Polar metabolites in mouse kidney compared with heart

Kidneys and hearts were taken from the same untreated young adult mice of a mixed C57BL/6J;129/SvJ background and profiled for polar metabolites by hydrophilic interaction LC-MS. The comparison contrasts a filtering and reabsorbing epithelial organ with a muscle that burns mainly fatty acids.

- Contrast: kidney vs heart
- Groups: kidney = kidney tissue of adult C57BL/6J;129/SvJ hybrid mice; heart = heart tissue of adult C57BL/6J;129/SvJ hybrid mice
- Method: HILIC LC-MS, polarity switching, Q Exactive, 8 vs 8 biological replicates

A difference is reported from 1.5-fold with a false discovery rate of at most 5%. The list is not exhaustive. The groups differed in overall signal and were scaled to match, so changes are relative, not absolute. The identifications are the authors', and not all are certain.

Of 201 compounds compared, 71 were higher and 65 lower in “kidney” than in “heart”.

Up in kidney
Xanthurenic acid: 110×, 8/8 agree; gamma-Glutamylglutamic acid: 96×, 8/8 agree; Glucuronic acid: 58×, 8/8 agree; Glutarylcarnitine: 54×, 8/8 agree; gamma-Glutamylphenylalanine: 37×, 8/8 agree; beta-Citrylglutamic acid: 36×, 8/8 agree; gamma-Glutamylglycine: 32×, 8/8 agree; Guanidoacetic acid: 25×, 8/8 agree; N-Acetylhexosamine: 21×, 8/8 agree; Glycerophosphocholine: 21×, 8/8 agree; Kynurenic acid: 19×, 8/8 agree; N6-Acetyllysine: 18×, 8/8 agree; gamma-Glutamylglutamine: 18×, 8/8 agree; Xanthosine: 12×, 8/8 agree; Hexanoylglutamine: 11×, 8/8 agree; Guanidinosuccinic acid: 11×, 8/8 agree; Glycerophosphoethanolamine: 10×, 8/8 agree; Homocysteine: 10×, 8/8 agree.
gamma-Glutamylcysteine: 10×, 8/8 agree; Hexanoylglycine: 9.7×, 8/8 agree; epsilon-(gamma-Glutamyl)lysine: 9.4×, 8/8 agree; NMN: 8.6×, 8/8 agree; 5-Aminovaleric acid: 6.3×, 8/8 agree; Ureidopropionic acid: 6.2×, 8/8 agree; N-Acetylhistidine: 6.1×, 8/8 agree; N-Acetylglutamic acid: 5.8×, 8/8 agree; gamma-Glutamylvaline: 5.5×, 8/8 agree; 4-Guanidinobutanoic acid: 5.3×, 8/8 agree; Guanine: 5.3×, 8/8 agree; Indole-3-lactic acid: 5.2×, 8/8 agree; Aminoadipic acid: 5.2×, 8/8 agree; Gluconic acid: 5.1×, 8/8 agree; Phosphoethanolamine: 4.8×, 8/8 agree; Homocitrulline: 4.5×, 8/8 agree; Hippuric acid: 4.2×, 8/8 agree; Glycine: 4.2×, 8/8 agree.
N-Acetylglutamine: 4.2×, 8/8 agree; Thiamine: 4.1×, 8/8 agree; Sedoheptulose 7-phosphate: 3.9×, 8/8 agree; Cystathionine: 3.9×, 8/8 agree; Betaine: 3.8×, 8/8 agree; 4-Hydroxyphenylpyruvic acid: 3.8×, 8/8 agree; Nicotinamide riboside: 3.7×, 8/8 agree; Uracil: 3.7×, 8/8 agree; S-Adenosylhomocysteine: 3.6×, 8/8 agree; Ophthalmic acid: 3.6×, 8/8 agree; N-Acetylhexosamine phosphate: 3.5×, 8/8 agree; N-Acetylarginine: 3.5×, 8/8 agree; N-Acetylasparagine: 3.4×, 8/8 agree; Indoxyl sulfate: 3.2×, 8/8 agree; Choline: 2.9×, 8/8 agree; Orotic acid: 2.7×, 8/8 agree; Phosphocholine: 2.6×, 8/8 agree; N-Acetylmethionine: 2.6×, 8/8 agree.
Glycerophosphoinositol: 2.6×, 8/8 agree; N-Carbamoylaspartic acid: 2.4×, 8/8 agree; IMP: 2.3×, 8/8 agree; AICAR: 2.2×, 7/8 agree; Phenol sulfate: 2.1×, 8/8 agree; 3-Hydroxytrimethyllysine: 2.1×, 8/8 agree; UDP-N-acetylglucosamine: 2.1×, 8/8 agree; UMP: 2.1×, 8/8 agree; UDP-glucose: 2×, 8/8 agree; Pyroglutamic acid: 1.9×, 8/8 agree; Uric acid: 1.9×, 8/8 agree; N-Acetylneuraminic acid: 1.8×, 8/8 agree; 4-Hydroxyproline: 1.7×, 8/8 agree; Hypoxanthine: 1.7×, 8/8 agree; GMP: 1.6×, 8/8 agree; Hexosamine phosphate: 1.5×, 8/8 agree.

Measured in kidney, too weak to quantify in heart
Cysteinylglycine disulfide: 8/8 replicates.

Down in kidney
CAR 18:1;OH: 30×, 8/8 agree; CAR 16:1;OH: 21×, 8/8 agree; Succinylcarnitine or Methylmalonylcarnitine: 20×, 8/8 agree; CAR 16:0;OH: 17×, 8/8 agree; CAR 16:2: 16×, 8/8 agree; CAR 14:1;OH: 16×, 8/8 agree; Citrulline: 14×, 8/8 agree; CAR 16:2;OH: 13×, 8/8 agree; CAR 4:0;OH: 12×, 8/8 agree; CAR 16:1: 12×, 8/8 agree; CAR 14:1: 11×, 8/8 agree; CAR 14:2: 11×, 8/8 agree; CAR 18:1: 11×, 8/8 agree; CAR 18:2: 9.8×, 8/8 agree; Kynurenine: 8.7×, 5/5 agree; CAR 14:0: 8.6×, 8/8 agree; dTMP: 7.7×, 8/8 agree; CAR 3:0;DC: 7.6×, 8/8 agree; S-Succinylglutathione: 7.3×, 8/8 agree; Creatine: 6.1×, 8/8 agree; Adenosine: 6.1×, 8/8 agree; CAR 16:0: 5.9×, 8/8 agree; CAR 18:0: 5.8×, 8/8 agree; Cysteinylglycine: 5.7×, 8/8 agree; Glutamine: 5.5×, 8/8 agree; gamma-Glutamylproline: 5.2×, 8/8 agree; UDP: 5.1×, 8/8 agree; Glutathione: 4.5×, 8/8 agree; ADP: 4.2×, 8/8 agree.
Cytidine: 4.2×, 8/8 agree; CAR 2:0: 3.5×, 8/8 agree; ATP: 3.5×, 8/8 agree; Homoarginine: 3.2×, 8/8 agree; Taurine: 3.1×, 8/8 agree; Alanine: 3.1×, 8/8 agree; N-Acetylaspartylglutamic acid: 3×, 8/8 agree; CAR 4:0: 3×, 8/8 agree; Asparagine: 2.8×, 8/8 agree; Dihydroxyacetone phosphate or Glyceraldehyde 3-phosphate: 2.8×, 8/8 agree; Lysine: 2.8×, 8/8 agree; Histidine: 2.8×, 8/8 agree; ADP-ribose: 2.7×, 8/8 agree; GDP: 2.7×, 8/8 agree; Adenylosuccinic acid: 2.7×, 8/8 agree; Pantothenic acid: 2.6×, 8/8 agree; N-Formylkynurenine: 2.6×, 8/8 agree; AMP: 2.5×, 8/8 agree; Glucose 6-phosphate: 2.4×, 8/8 agree; Aconitic acid: 2.3×, 7/8 agree; N-Acetylaspartic acid: 2.3×, 8/8 agree; XMP: 2.3×, 8/8 agree; 2-Phosphoglyceric acid or 3-Phosphoglyceric acid: 2.3×, 8/8 agree; Lactic acid: 2.2×, 8/8 agree; S-(2-Succinyl)cysteine: 2.2×, 8/8 agree; Serine: 2.2×, 8/8 agree; CMP-N-acetylneuraminic acid: 2.1×, 8/8 agree; cAMP: 2.1×, 8/8 agree; Arginine: 2×, 8/8 agree.
Nicotinamide: 1.9×, 8/8 agree; Malic acid: 1.9×, 8/8 agree; Fumaric acid: 1.9×, 8/8 agree; Threonine: 1.9×, 8/8 agree; Citric acid: 1.8×, 7/8 agree; Acetyl-CoA: 1.7×, 8/8 agree; Dihydroorotic acid: 1.7×, 8/8 agree.

Many gamma-glutamyl dipeptides are higher in kidney, which fits the abundant gamma-glutamyl transferase on the proximal tubule brush border. Long-chain and hydroxylated acylcarnitines are much higher in heart, reflecting its heavy fatty acid oxidation. Guanidinoacetic acid, the creatine precursor made in kidney, is higher there, while creatine itself is higher in heart.